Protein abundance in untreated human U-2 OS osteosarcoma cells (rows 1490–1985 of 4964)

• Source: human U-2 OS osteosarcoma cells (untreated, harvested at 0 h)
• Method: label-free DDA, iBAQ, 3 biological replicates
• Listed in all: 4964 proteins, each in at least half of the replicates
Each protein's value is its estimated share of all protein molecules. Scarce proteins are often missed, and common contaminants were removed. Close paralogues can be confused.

IDH3G [P51553]: 72 ppm; MPHOSPH10 [O00566]: 72 ppm; PROCR [Q9UNN8]: 72 ppm; BAG3 [O95817]: 72 ppm; BUD23 [O43709]: 72 ppm; DNAAF5 [Q86Y56]: 72 ppm; MARCHF5 [Q9NX47]: 72 ppm; TPR [P12270]: 72 ppm; NPLOC4 [Q8TAT6]: 71 ppm; ENSA [O43768]: 71 ppm.
AUP1 [Q9Y679]: 71 ppm; PMPCB [O75439]: 71 ppm; KDELR1 [P24390]: 71 ppm; MRPL28 [Q13084]: 71 ppm; PICALM [Q13492]: 71 ppm; VPS35 [Q96QK1]: 71 ppm; GART [P22102]: 71 ppm; CSTF2 [P33240]: 71 ppm; RAP1A [P62834]: 71 ppm; MYBBP1A [Q9BQG0]: 71 ppm.
GCN1 [Q92616]: 71 ppm; EMC3 [Q9P0I2]: 70 ppm; TTLL12 [Q14166]: 70 ppm; ARPC1A [Q92747]: 70 ppm; DDX42 [Q86XP3]: 70 ppm; TSPYL5 [Q86VY4]: 70 ppm; RCL1 [Q9Y2P8]: 70 ppm; NOL6 [Q9H6R4]: 70 ppm; NUP155 [O75694]: 70 ppm; MCRIP1 [C9JLW8]: 70 ppm.
PFDN6 [O15212]: 70 ppm; STOM [P27105]: 70 ppm; SMARCE1 [Q969G3]: 70 ppm; WARS1 [P23381]: 69 ppm; ACAT2 [Q9BWD1]: 69 ppm; PAK2 [Q13177]: 69 ppm; COLGALT1 [Q8NBJ5]: 69 ppm; NOLC1 [Q14978]: 69 ppm; TRIP6 [Q15654]: 69 ppm; CCNB1 [P14635]: 69 ppm.
VPS29 [Q9UBQ0]: 69 ppm; MCAM [P43121]: 69 ppm; UPF1 [Q92900]: 69 ppm; CYB5R1 [Q9UHQ9]: 69 ppm; MTX1 [Q13505]: 69 ppm; PTPRN [Q16849]: 69 ppm, detected in 2 of 3; DHX30 [Q7L2E3]: 69 ppm; TIMM44 [O43615]: 69 ppm; PTP4A2 [Q12974]: 68 ppm; CLINT1 [Q14677]: 68 ppm.
EIF5 [P55010]: 68 ppm; CHMP4B [Q9H444]: 68 ppm; DYNC1LI1 [Q9Y6G9]: 68 ppm; PABPC4 [Q13310]: 68 ppm; USP7 [Q93009]: 68 ppm; NDUFB6 [O95139]: 68 ppm; APOBEC3B [Q9UH17]: 68 ppm; UBE2Z [Q9H832]: 68 ppm; MRPL48 [Q96GC5]: 68 ppm; GCLM [P48507]: 68 ppm.
DYNC1I2 [Q13409]: 68 ppm; NUDT1 [P36639]: 68 ppm; MT-CO3 [P00414]: 68 ppm, detected in 2 of 3; FIS1 [Q9Y3D6]: 67 ppm; UBE2S [Q16763]: 67 ppm; MRPL38 [Q96DV4]: 67 ppm; MRPL18 [Q9H0U6]: 67 ppm; ZNF326 [Q5BKZ1]: 67 ppm; COPS5 [Q92905]: 67 ppm; CTNNBL1 [Q8WYA6]: 67 ppm.
TMEM109 [Q9BVC6]: 67 ppm; G3BP2 [Q9UN86]: 67 ppm; FARSA [Q9Y285]: 67 ppm; MRPL11 [Q9Y3B7]: 67 ppm; CMAS [Q8NFW8]: 67 ppm; CTSC [P53634]: 67 ppm; U2SURP [O15042]: 67 ppm; IL18 [Q14116]: 67 ppm; MRPL23 [Q16540]: 67 ppm; SDF2 [Q99470]: 67 ppm.
COX7A2L [O14548]: 67 ppm; CLN6 [Q9NWW5]: 67 ppm; UBTF [P17480]: 67 ppm; PGM1 [P36871]: 67 ppm; MRPS16 [Q9Y3D3]: 66 ppm; COA3 [Q9Y2R0]: 66 ppm; PLOD3 [O60568]: 66 ppm; DPY19L1 [Q2PZI1]: 66 ppm; SUN1 [O94901]: 66 ppm; ERLIN1 [O75477]: 66 ppm.
WDR74 [Q6RFH5]: 66 ppm; CHERP [Q8IWX8]: 66 ppm; SEC23B [Q15437]: 66 ppm; POLR2I [P36954]: 66 ppm; NXF1 [Q9UBU9]: 66 ppm; TMEM11 [P17152]: 66 ppm; MRPL50 [Q8N5N7]: 66 ppm; DCTPP1 [Q9H773]: 66 ppm; MRPL46 [Q9H2W6]: 66 ppm; TOR1AIP2 [Q8NFQ8]: 65 ppm.
MRE11 [P49959]: 65 ppm; EXOSC7 [Q15024]: 65 ppm; SOAT1 [P35610]: 65 ppm; CREB1 [P16220]: 65 ppm; ITGA2 [P17301]: 65 ppm; PPP4C [P60510]: 65 ppm; PPP1R9B [Q96SB3]: 65 ppm; ACSF2 [Q96CM8]: 65 ppm; PGLS [O95336]: 65 ppm; ABCF2 [Q9UG63]: 65 ppm.
TMEM70 [Q9BUB7]: 65 ppm; TOR1AIP1 [Q5JTV8]: 65 ppm; UHRF1 [Q96T88]: 65 ppm; CYFIP1 [Q7L576]: 65 ppm; TOM1 [O60784]: 65 ppm; SPARC [P09486]: 64 ppm; VPS26A [O75436]: 64 ppm; TSNAX [Q99598]: 64 ppm; NDUFA7 [O95182]: 64 ppm; NFIC [P08651]: 64 ppm.
SLC25A24 [Q6NUK1]: 64 ppm; SNRPB2 [P08579]: 64 ppm; NME3 [Q13232]: 64 ppm; DCTN1 [Q14203]: 64 ppm; POLDIP2 [Q9Y2S7]: 64 ppm; COPS2 [P61201]: 64 ppm; DENR [O43583]: 64 ppm; SMC1A [Q14683]: 64 ppm; SCFD1 [Q8WVM8]: 64 ppm; PFDN1 [O60925]: 64 ppm.
USP39 [Q53GS9]: 64 ppm; POLDIP3 [Q9BY77]: 64 ppm; MRPL4 [Q9BYD3]: 64 ppm; CSTF3 [Q12996]: 63 ppm; AATF [Q9NY61]: 63 ppm; SLC30A7 [Q8NEW0]: 63 ppm; PLPBP [O94903]: 63 ppm; PALLD [Q8WX93]: 63 ppm; ABI1 [Q8IZP0]: 63 ppm; VAMP7 [P51809]: 63 ppm.
LRPAP1 [P30533]: 63 ppm; CIAO1 [O76071]: 63 ppm; RAB8B [Q92930]: 63 ppm; HMGN3 [Q15651]: 63 ppm; LETM1 [O95202]: 62 ppm; ANXA7 [P20073]: 62 ppm; IST1 [P53990]: 62 ppm; MYO1B [O43795]: 62 ppm; MAX [P61244]: 62 ppm; STRBP [Q96SI9]: 62 ppm.
USP10 [Q14694]: 62 ppm; WDR55 [Q9H6Y2]: 62 ppm; HLA-C [P10321]: 62 ppm; SUPT5H [O00267]: 62 ppm; MRPL32 [Q9BYC8]: 62 ppm; DAGLB [Q8NCG7]: 62 ppm; EMC1 [Q8N766]: 62 ppm; GAGE2D/GAGE2A/GAGE2B/… [Q9UEU5]: 62 ppm; SKIC8 [Q9GZS3]: 62 ppm; CTCF [P49711]: 62 ppm.
CERS2 [Q96G23]: 61 ppm; PRKAR1A [P10644]: 61 ppm; MRPS2 [Q9Y399]: 61 ppm; TMX3 [Q96JJ7]: 61 ppm; ALDH9A1 [P49189]: 61 ppm; RDX [P35241]: 61 ppm; ZNF384 [Q8TF68]: 61 ppm; TRIP13 [Q15645]: 61 ppm; NCKAP1 [Q9Y2A7]: 61 ppm; TCEA1 [P23193]: 61 ppm.
SPTLC1 [O15269]: 61 ppm; NGDN [Q8NEJ9]: 61 ppm; POLE3 [Q9NRF9]: 61 ppm; RAMAC [Q9BTL3]: 61 ppm; GON7 [Q9BXV9]: 61 ppm; PUM3 [Q15397]: 61 ppm; NDUFB4 [O95168]: 61 ppm; GTPBP4 [Q9BZE4]: 61 ppm; TTYH3 [Q9C0H2]: 60 ppm; SYMPK [Q92797]: 60 ppm.
GDI1 [P31150]: 60 ppm; FARSB [Q9NSD9]: 60 ppm; CIAO2B [Q9Y3D0]: 60 ppm; HDHD5 [Q9BXW7]: 60 ppm; PEX14 [O75381]: 60 ppm; RRP1 [P56182]: 60 ppm; BRAT1 [Q6PJG6]: 60 ppm; SLTM [Q9NWH9]: 60 ppm; EXOSC8 [Q96B26]: 60 ppm; PSMG3 [Q9BT73]: 60 ppm.
BCL2L13 [Q9BXK5]: 60 ppm; LSM6 [P62312]: 60 ppm; EML4 [Q9HC35]: 59 ppm; RNPEP [Q9H4A4]: 59 ppm; MRPL40 [Q9NQ50]: 59 ppm; ITPA [Q9BY32]: 59 ppm; MPG [P29372]: 59 ppm; NDUFS8 [O00217]: 59 ppm; PCBD1 [P61457]: 59 ppm; UBE2T [Q9NPD8]: 59 ppm.
TCOF1 [Q13428]: 59 ppm; LGALS3 [P17931]: 59 ppm; MRPS35 [P82673]: 59 ppm; PDCD11 [Q14690]: 59 ppm; TMED4 [Q7Z7H5]: 59 ppm; ZC3H14 [Q6PJT7]: 59 ppm; IPO4 [Q8TEX9]: 58 ppm; NUP54 [Q7Z3B4]: 58 ppm; POLR1E [Q9GZS1]: 58 ppm; RPP25L [Q8N5L8]: 58 ppm.
TEX10 [Q9NXF1]: 58 ppm; RNMT [O43148]: 58 ppm; LONP1 [P36776]: 58 ppm; MRPS12 [O15235]: 58 ppm; UTP11 [Q9Y3A2]: 58 ppm; NUBP2 [Q9Y5Y2]: 58 ppm; LPCAT1 [Q8NF37]: 58 ppm; CPSF3 [Q9UKF6]: 57 ppm; NUP205 [Q92621]: 57 ppm; MCU [Q8NE86]: 57 ppm.
TAPBP [O15533]: 57 ppm; PIGS [Q96S52]: 57 ppm; SNX1 [Q13596]: 57 ppm; DPF2 [Q92785]: 57 ppm; PPIE [Q9UNP9]: 57 ppm; PYGB [P11216]: 57 ppm; PABPC5 [Q96DU9]: 57 ppm, detected in 2 of 3; NLN [Q9BYT8]: 57 ppm; CGGBP1 [Q9UFW8]: 57 ppm; HGS [O14964]: 57 ppm.
CCAR1 [Q8IX12]: 56 ppm; GPS1 [Q13098]: 56 ppm; CWC15 [Q9P013]: 56 ppm; NSDHL [Q15738]: 56 ppm; GINS2 [Q9Y248]: 56 ppm; NCEH1 [Q6PIU2]: 56 ppm; NOL10 [Q9BSC4]: 56 ppm; MGST1 [P10620]: 56 ppm; SMARCC1 [Q92922]: 56 ppm; TPX2 [Q9ULW0]: 56 ppm.
MRPL27 [Q9P0M9]: 56 ppm; STT3B [Q8TCJ2]: 56 ppm; MAP1LC3B/MAP1LC3B2/MAP1LC3A [Q9GZQ8]: 56 ppm; EPB41L3 [Q9Y2J2]: 56 ppm; QKI [Q96PU8]: 56 ppm; BLVRA [P53004]: 55 ppm; PRPF40A [O75400]: 55 ppm; WDR75 [Q8IWA0]: 55 ppm; SLC35B1 [P78383]: 55 ppm; SLC25A11 [Q02978]: 55 ppm.
MTCH1 [Q9NZJ7]: 55 ppm; SON [P18583]: 55 ppm; SEPTIN10 [Q9P0V9]: 55 ppm; THOC6 [Q86W42]: 55 ppm; VPS28 [Q9UK41]: 55 ppm; LYPLA1 [O75608]: 55 ppm; VKORC1L1 [Q8N0U8]: 55 ppm; SIN3A [Q96ST3]: 55 ppm; MRPL44 [Q9H9J2]: 55 ppm; MAN2C1 [Q9NTJ4]: 55 ppm.
NIPSNAP2 [O75323]: 55 ppm; POLR2B [P30876]: 55 ppm; TMBIM6 [P55061]: 54 ppm; NDUFB10 [O96000]: 54 ppm; TMSB15B/TMSB15A [P0CG35]: 54 ppm; MRPS27 [Q92552]: 54 ppm; MTDH [Q86UE4]: 54 ppm; YAP1 [P46937]: 54 ppm; NUP160 [Q12769]: 54 ppm; LYPLA2 [O95372]: 54 ppm.
EIF3J [O75822]: 54 ppm; HIGD1A [Q9Y241]: 54 ppm; SELENOF [O60613]: 54 ppm; SGTA [O43765]: 54 ppm; ZNF428 [Q96B54]: 54 ppm; MYG1 [Q9HB07]: 54 ppm; NUCB1 [Q02818]: 54 ppm; NCAPD2 [Q15021]: 53 ppm; CNPY4 [Q8N129]: 53 ppm; NDUFV2 [P19404]: 53 ppm.
CKAP5 [Q14008]: 53 ppm; CSNK1A1/CSNK1A1L [P48729]: 53 ppm; CMSS1 [Q9BQ75]: 53 ppm; C8orf33 [Q9H7E9]: 52 ppm; BAZ1B [Q9UIG0]: 52 ppm; SCRN1 [Q12765]: 52 ppm; DARS2 [Q6PI48]: 52 ppm; MOB1A/MOB1B [Q9H8S9]: 52 ppm; CTSA [P10619]: 52 ppm; ATXN2L [Q8WWM7]: 52 ppm.
PPP2R5E [Q16537]: 52 ppm; TIGAR [Q9NQ88]: 52 ppm; BID [P55957]: 52 ppm; NSA2 [O95478]: 52 ppm; RAB8A [P61006]: 52 ppm; NUDT10/NUDT11 [Q8NFP7]: 52 ppm; PPP4R2 [Q9NY27]: 52 ppm; AXL [P30530]: 52 ppm; HOOK3 [Q86VS8]: 52 ppm; ECI2 [O75521]: 52 ppm.
PSMF1 [Q92530]: 51 ppm; TBL1XR1 [Q9BZK7]: 51 ppm; APEH [P13798]: 51 ppm; AASDHPPT [Q9NRN7]: 51 ppm; UBA3 [Q8TBC4]: 51 ppm; EXOSC10 [Q01780]: 51 ppm; SRSF11 [Q05519]: 51 ppm; CTBP1 [Q13363]: 51 ppm; UTP14A [Q9BVJ6]: 51 ppm; UTP15 [Q8TED0]: 51 ppm.
PFKP [Q01813]: 51 ppm; MRPL21 [Q7Z2W9]: 51 ppm; MORF4L1 [Q9UBU8]: 51 ppm; RSU1 [Q15404]: 51 ppm; PURA [Q00577]: 51 ppm; LYRM7 [Q5U5X0]: 50 ppm; CD2BP2 [O95400]: 50 ppm; ACO1 [P21399]: 50 ppm; PAIP1 [Q9H074]: 50 ppm; DUSP3 [P51452]: 50 ppm.
CDO1 [Q16878]: 50 ppm; WDR5 [P61964]: 50 ppm; HARS1 [P12081]: 50 ppm; GIPC1 [O14908]: 50 ppm; ERCC3 [P19447]: 50 ppm; CTNNA2 [P26232]: 50 ppm; SMARCD2 [Q92925]: 50 ppm; AHCYL1 [O43865]: 49 ppm; TKFC [Q3LXA3]: 49 ppm; FASTKD2 [Q9NYY8]: 49 ppm.
ACTR1B [P42025]: 49 ppm; SMARCA4 [P51532]: 49 ppm; RBM17 [Q96I25]: 49 ppm; GNL1 [P36915]: 49 ppm; CUL2 [Q13617]: 49 ppm; SBDS [Q9Y3A5]: 49 ppm; MRPS9 [P82933]: 49 ppm; HEATR1 [Q9H583]: 49 ppm; LSM7 [Q9UK45]: 49 ppm, detected in 2 of 3; KIF2A [O00139]: 49 ppm.
HMGN5 [P82970]: 49 ppm; PPAN [Q9NQ55]: 49 ppm; UFL1 [O94874]: 49 ppm; TUBG1/TUBG2 [P23258]: 49 ppm; FTH1 [P02794]: 49 ppm; TOP2B [Q02880]: 49 ppm; MRPL37 [Q9BZE1]: 48 ppm; CAPZA2 [P47755]: 48 ppm; STAT3 [P40763]: 48 ppm; TM9SF2 [Q99805]: 48 ppm.
CDK5RAP3 [Q96JB5]: 48 ppm; TSR1 [Q2NL82]: 48 ppm; ARSA [P15289]: 48 ppm; SMC3 [Q9UQE7]: 48 ppm; TMEM97 [Q5BJF2]: 48 ppm; PRPF6 [O94906]: 48 ppm; FDFT1 [P37268]: 48 ppm; SRP54 [P61011]: 48 ppm; NSF [P46459]: 48 ppm; XPNPEP1 [Q9NQW7]: 48 ppm.
GRB2 [P62993]: 48 ppm; NAGK [Q9UJ70]: 48 ppm; MRPL39 [Q9NYK5]: 48 ppm; UBE2M [P61081]: 48 ppm; CLNS1A [P54105]: 48 ppm; GTF3C2 [Q8WUA4]: 48 ppm; MRPS6 [P82932]: 48 ppm; DNAJB6 [O75190]: 48 ppm; BIRC5 [O15392]: 48 ppm; HEXIM1 [O94992]: 48 ppm.
ABCD3 [P28288]: 48 ppm; CAT [P04040]: 47 ppm; NUP58 [Q9BVL2]: 47 ppm; PTMS [P20962]: 47 ppm; MGME1 [Q9BQP7]: 47 ppm; EDC4 [Q6P2E9]: 47 ppm; CLPX [O76031]: 47 ppm; ACAA1 [P09110]: 47 ppm; PFKM [P08237]: 47 ppm; MRPS31 [Q92665]: 47 ppm.
NUP107 [P57740]: 47 ppm; GTF2F2 [P13984]: 47 ppm; TBL2 [Q9Y4P3]: 47 ppm; TMED5 [Q9Y3A6]: 47 ppm; SMS [P52788]: 46 ppm; GNAS [P63092]: 46 ppm; CYBC1 [Q9BQA9]: 46 ppm; ATP6V1C1 [P21283]: 46 ppm; FERMT2 [Q96AC1]: 46 ppm; FAM120A [Q9NZB2]: 46 ppm.
NUP85 [Q9BW27]: 46 ppm; DPP3 [Q9NY33]: 46 ppm; NTPCR [Q9BSD7]: 46 ppm; CHP1 [Q99653]: 46 ppm; DHCR24 [Q15392]: 46 ppm; ZNF185 [O15231]: 46 ppm; NCAPH [Q15003]: 46 ppm; PIGT [Q969N2]: 46 ppm; ZC3H15 [Q8WU90]: 46 ppm; TMED1 [Q13445]: 46 ppm.
SRPRA [P08240]: 46 ppm; MAK16 [Q9BXY0]: 46 ppm; SUMF1 [Q8NBK3]: 46 ppm; MAGEC1 [O60732]: 46 ppm; ECHDC1 [Q9NTX5]: 46 ppm; NIT2 [Q9NQR4]: 46 ppm; DNAJC10 [Q8IXB1]: 45 ppm; ACBD3 [Q9H3P7]: 45 ppm; LMAN2L [Q9H0V9]: 45 ppm; MBNL1/MBNL2 [Q9NR56]: 45 ppm.
AP1G1 [O43747]: 45 ppm; AGTRAP [Q6RW13]: 45 ppm; CHRAC1 [Q9NRG0]: 45 ppm; NT5DC2 [Q9H857]: 45 ppm; FIP1L1 [Q6UN15]: 45 ppm; EMC2 [Q15006]: 45 ppm; COMMD9 [Q9P000]: 45 ppm; CDCA5 [Q96FF9]: 45 ppm; UBA5 [Q9GZZ9]: 45 ppm; SLC39A7 [Q92504]: 45 ppm.
IK [Q13123]: 45 ppm; CRK [P46108]: 45 ppm; PDRG1 [Q9NUG6]: 45 ppm; CDIPT [O14735]: 45 ppm; KAT7 [O95251]: 45 ppm; ANXA4 [P09525]: 44 ppm; GRWD1 [Q9BQ67]: 44 ppm; DDX50 [Q9BQ39]: 44 ppm; ATAD1 [Q8NBU5]: 44 ppm; DCAF13 [Q9NV06]: 44 ppm.
MAGT1 [Q9H0U3]: 44 ppm; MRPL3 [P09001]: 44 ppm; SRRM1 [Q8IYB3]: 44 ppm; AP1S1 [P61966]: 44 ppm; PSMD5 [Q16401]: 44 ppm; GLRX3 [O76003]: 44 ppm; RB1CC1 [Q8TDY2]: 44 ppm, detected in 2 of 3; HYPK [Q9NX55]: 44 ppm; NUP133 [Q8WUM0]: 44 ppm; LIMS1 [P48059]: 44 ppm.
PDCL3 [Q9H2J4]: 44 ppm; DNAJC7 [Q99615]: 44 ppm; PPP1R8 [Q12972]: 44 ppm; LSS [P48449]: 44 ppm; XPO5 [Q9HAV4]: 44 ppm; UBL4A [P11441]: 43 ppm; BLMH [Q13867]: 43 ppm; CMPK1 [P30085]: 43 ppm; NDUFB7 [P17568]: 43 ppm; PPP1R13L [Q8WUF5]: 43 ppm.
AMIGO2 [Q86SJ2]: 43 ppm; ZNF593 [O00488]: 43 ppm; MTPAP [Q9NVV4]: 43 ppm; ILK [Q13418]: 43 ppm; PSMB8 [P28062]: 43 ppm; EIF2B3 [Q9NR50]: 43 ppm; NRBP1 [Q9UHY1]: 43 ppm; MYH10 [P35580]: 43 ppm; MCCC2 [Q9HCC0]: 43 ppm; AMPD2 [Q01433]: 43 ppm.
ACOT9 [Q9Y305]: 43 ppm; TIMM17A [Q99595]: 43 ppm; MRPS11 [P82912]: 43 ppm; VTI1B [Q9UEU0]: 43 ppm; HDGFL2 [Q7Z4V5]: 43 ppm; PUS1 [Q9Y606]: 43 ppm; GTF2I [P78347]: 43 ppm; ZNF512 [Q96ME7]: 43 ppm; ATP6AP2 [O75787]: 43 ppm; PINX1 [Q96BK5]: 43 ppm.
UBQLN2 [Q9UHD9]: 43 ppm; IMPA1 [P29218]: 43 ppm; PDCD10 [Q9BUL8]: 43 ppm; LARP4 [Q71RC2]: 43 ppm; NAE1 [Q13564]: 43 ppm; DDX23 [Q9BUQ8]: 42 ppm; CKS1B [P61024]: 42 ppm; PRRC1 [Q96M27]: 42 ppm; EMC7 [Q9NPA0]: 42 ppm; DDX24 [Q9GZR7]: 42 ppm.
HDGFL3 [Q9Y3E1]: 42 ppm; COIL [P38432]: 42 ppm; STX12 [Q86Y82]: 42 ppm; MRPL49 [Q13405]: 42 ppm; FLOT1 [O75955]: 42 ppm; ITGB5 [P18084]: 42 ppm; TMEM126A [Q9H061]: 42 ppm; JMJD6 [Q6NYC1]: 42 ppm; ISOC2 [Q96AB3]: 42 ppm; CRIPT [Q9P021]: 42 ppm.
SMC2 [O95347]: 42 ppm; DDX46 [Q7L014]: 42 ppm; LPCAT3 [Q6P1A2]: 42 ppm; PDS5A [Q29RF7]: 42 ppm; UBQLN4 [Q9NRR5]: 42 ppm; GATAD2B [Q8WXI9]: 42 ppm.